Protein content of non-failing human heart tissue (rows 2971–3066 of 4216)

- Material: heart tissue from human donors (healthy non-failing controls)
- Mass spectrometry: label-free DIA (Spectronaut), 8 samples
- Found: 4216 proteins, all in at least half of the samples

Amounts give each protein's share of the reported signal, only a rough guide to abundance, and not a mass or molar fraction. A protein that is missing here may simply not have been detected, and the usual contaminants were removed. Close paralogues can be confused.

Rank,Gene name,Protein id,Name,Abundance (ppm),Seen in
2971,THYN1,Q9P016,Thymocyte nuclear protein 1,8.3,8/8
2972,CLPX,O76031,"ATP-dependent clpX-like chaperone, mitochondrial",8.3,8/8
2973,AGPAT1,Q99943,1-acyl-sn-glycerol-3-phosphate acyltransferase alpha,8.3,8/8
2974,SCN7A,Q01118,Sodium channel protein type 7 subunit alpha,8.3,8/8
2975,C4B,P0C0L5,Complement C4-B,8.2,8/8
2976,AKAP12,Q02952,A-kinase anchor protein 12,8.2,8/8
2977,USE1,Q9NZ43,Vesicle transport protein USE1,8.2,8/8
2978,RPA1,P27694,Replication protein A 70 kDa DNA-binding subunit,8.2,8/8
2979,IPO11,Q9UI26,Importin-11,8.2,8/8
2980,PIP4P1,Q86T03,"Type 1 phosphatidylinositol 4,5-bisphosphate 4-phosphatase",8.2,8/8
2981,EXOC3,O60645,Exocyst complex component 3,8.2,8/8
2982,ERGIC2,Q96RQ1,Endoplasmic reticulum-Golgi intermediate compartment protein 2,8.2,8/8
2983,CELF1,Q92879,CUGBP Elav-like family member 1,8.2,8/8
2984,PLXNB2,O15031,Plexin-B2,8.2,8/8
2985,RELA,Q04206,Transcription factor p65,8.2,8/8
2986,TMT1B,Q6UX53,Thiol S-methyltransferase TMT1B,8.2,8/8
2987,EIF3M,Q7L2H7,Eukaryotic translation initiation factor 3 subunit M,8.2,8/8
2988,MRPL53,Q96EL3,Large ribosomal subunit protein mL53,8.2,8/8
2989,CCS,O14618,Copper chaperone for superoxide dismutase,8.2,8/8
2990,GCA,P28676,Grancalcin,8.2,8/8
2991,HERC4,Q5GLZ8,Probable E3 ubiquitin-protein ligase HERC4,8.2,8/8
2992,ZC3HAV1,Q7Z2W4,Zinc finger CCCH-type antiviral protein 1,8.2,8/8
2993,MARK2,Q7KZI7,Serine/threonine-protein kinase MARK2,8.2,8/8
2994,AGPAT5,Q9NUQ2,1-acyl-sn-glycerol-3-phosphate acyltransferase epsilon,8.1,8/8
2995,APOC3,P02656,Apolipoprotein C-III,8.1,8/8
2996,UBE2Z,Q9H832,Ubiquitin-conjugating enzyme E2 Z,8.1,8/8
2997,UBE2O,Q9C0C9,(E3-independent) E2 ubiquitin-conjugating enzyme,8.1,8/8
2998,SEPHS2,Q99611,"Selenide, water dikinase 2",8.1,8/8
2999,PDE12,Q6L8Q7,"2',5'-phosphodiesterase 12",8.1,8/8
3000,MMAA,Q8IVH4,"Methylmalonic aciduria type A protein, mitochondrial",8.1,8/8
3001,ANP32E,Q9BTT0,Acidic leucine-rich nuclear phosphoprotein 32 family member E,8.1,8/8
3002,KLC4,Q9NSK0,Kinesin light chain 4,8.1,8/8
3003,HSD17B11,Q8NBQ5,Estradiol 17-beta-dehydrogenase 11,8.1,8/8
3004,ATL2,Q8NHH9,Atlastin-2,8.1,8/8
3005,STK24,Q9Y6E0,Serine/threonine-protein kinase 24,8.1,8/8
3006,WDR45B,Q5MNZ6,WD repeat domain phosphoinositide-interacting protein 3,8.1,8/8
3007,TMEM88,Q6PEY1,Transmembrane protein 88,8.1,8/8
3008,EFEMP2,O95967,EGF-containing fibulin-like extracellular matrix protein 2,8.1,8/8
3009,TOP2B,Q02880,DNA topoisomerase 2-beta,8.1,8/8
3010,SPAG7,O75391,Sperm-associated antigen 7,8,8/8
3011,WNK1,Q9H4A3,Serine/threonine-protein kinase WNK1,8,8/8
3012,SEPTIN8,Q92599,Septin-8,8,8/8
3013,FSTL1,Q12841,Follistatin-related protein 1,8,8/8
3014,ATP6AP1,Q15904,V-type proton ATPase subunit S1,8,8/8
3015,PAXX,Q9BUH6,Protein PAXX,8,8/8
3016,GUSB,P08236,Beta-glucuronidase,8,8/8
3017,LIMA1,Q9UHB6,LIM domain and actin-binding protein 1,8,8/8
3018,RPRD1B,Q9NQG5,Regulation of nuclear pre-mRNA domain-containing protein 1B,8,8/8
3019,NCK2,O43639,Cytoplasmic protein NCK2,8,8/8
3020,WDR5,P61964,WD repeat-containing protein 5,7.9,8/8
3021,MPDU1,O75352,Mannose-P-dolichol utilization defect 1 protein,7.9,8/8
3022,DDX23,Q9BUQ8,Probable ATP-dependent RNA helicase DDX23,7.9,8/8
3023,DPYSL4,O14531,Dihydropyrimidinase-related protein 4,7.9,8/8
3024,LRRC10,Q5BKY1,Leucine-rich repeat-containing protein 10,7.9,8/8
3025,DCPS,Q96C86,m7GpppX diphosphatase,7.9,8/8
3026,VSIG4,Q9Y279,V-set and immunoglobulin domain-containing protein 4,7.9,8/8
3027,UBE3A,Q05086,Ubiquitin-protein ligase E3A,7.9,8/8
3028,FBLIM1,Q8WUP2,Filamin-binding LIM protein 1,7.9,8/8
3029,SNRPB2,P08579,U2 small nuclear ribonucleoprotein B'',7.9,8/8
3030,COPS7A,Q9UBW8,COP9 signalosome complex subunit 7a,7.9,8/8
3031,SEPTIN6,Q14141,Septin-6,7.9,8/8
3032,PPP2R2D,Q66LE6,Serine/threonine-protein phosphatase 2A 55 kDa regulatory subunit B delta isoform,7.9,8/8
3033,CARS1,P49589,"Cysteine--tRNA ligase, cytoplasmic",7.9,8/8
3034,ARVCF,O00192,Splicing regulator ARVCF,7.9,8/8
3035,ARL6IP1,Q15041,ADP-ribosylation factor-like protein 6-interacting protein 1,7.9,8/8
3036,MTFR1L,Q9H019,Mitochondrial fission regulator 1-like,7.9,8/8
3037,TMEM126B,Q8IUX1,"Complex I assembly factor TMEM126B, mitochondrial",7.9,8/8
3038,RTRAF,Q9Y224,"RNA transcription, translation and transport factor protein",7.9,8/8
3039,DST,Q03001,Dystonin,7.9,8/8
3040,NEGR1,Q7Z3B1,Neuronal growth regulator 1,7.8,8/8
3041,DDX28,Q9NUL7,Probable ATP-dependent RNA helicase DDX28,7.8,8/8
3042,PHYHD1,Q5SRE7,Phytanoyl-CoA dioxygenase domain-containing protein 1,7.8,8/8
3043,ITIH5,Q86UX2,Inter-alpha-trypsin inhibitor heavy chain H5,7.8,8/8
3044,ATXN10,Q9UBB4,Ataxin-10,7.8,8/8
3045,LSM12,Q3MHD2,Protein LSM12,7.8,8/8
3046,USP47,Q96K76,Ubiquitin carboxyl-terminal hydrolase 47,7.8,8/8
3047,PAM,P19021,Peptidyl-glycine alpha-amidating monooxygenase,7.8,8/8
3048,CSTF1,Q05048,Cleavage stimulation factor subunit 1,7.8,8/8
3049,BPNT2,Q9NX62,"Golgi-resident adenosine 3',5'-bisphosphate 3'-phosphatase",7.8,8/8
3050,SLC25A46,Q96AG3,Mitochondrial outer membrane protein SLC25A46,7.8,8/8
3051,PXMP2,Q9NR77,Peroxisomal membrane protein 2,7.8,8/8
3052,PPP1R3G,B7ZBB8,Protein phosphatase 1 regulatory subunit 3G,7.8,8/8
3053,UBE3C,Q15386,Ubiquitin-protein ligase E3C,7.8,8/8
3054,PTDSS2,Q9BVG9,Phosphatidylserine synthase 2,7.8,8/8
3055,ACAD10,Q6JQN1,Acyl-CoA dehydrogenase family member 10,7.8,8/8
3056,CBFB,Q13951,Core-binding factor subunit beta,7.8,8/8
3057,PRKN,O60260,E3 ubiquitin-protein ligase parkin,7.8,8/8
3058,LRRFIP1,Q32MZ4,Leucine-rich repeat flightless-interacting protein 1,7.8,8/8
3059,LSM3,P62310,U6 snRNA-associated Sm-like protein LSm3,7.8,8/8
3060,CORO1A,P31146,Coronin-1A,7.8,8/8
3061,IGLV4-69,A0A075B6H9,Immunoglobulin lambda variable 4-69,7.8,4/8
3062,FAM185A,Q8N0U4,Protein FAM185A,7.8,8/8
3063,ADH1C,P00326,Alcohol dehydrogenase 1C,7.8,7/8
3064,NT5DC1,Q5TFE4,5'-nucleotidase domain-containing protein 1,7.8,8/8
3065,WDFY1,Q8IWB7,WD repeat and FYVE domain-containing protein 1,7.8,8/8
3066,FYTTD1,Q96QD9,UAP56-interacting factor,7.7,8/8